== C12orf53 PILR alpha associated neural protein, Macaca mulatta ==

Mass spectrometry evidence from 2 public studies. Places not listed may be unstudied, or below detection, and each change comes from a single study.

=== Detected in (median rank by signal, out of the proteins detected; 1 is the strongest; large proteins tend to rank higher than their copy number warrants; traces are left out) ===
- cerebrospinal fluid | no. 480 of 750 (1 study)
- frontal pole | no. 1500 of 6000 (1 study)
- superior temporal gyrus | no. 1600 of 6000 (1 study)
- supramarginal gyrus | no. 2300 of 6200 (1 study)
- hypothalamus | no. 2300 of 6100 (1 study)
- hippocampus | no. 2900 of 5800 (1 study)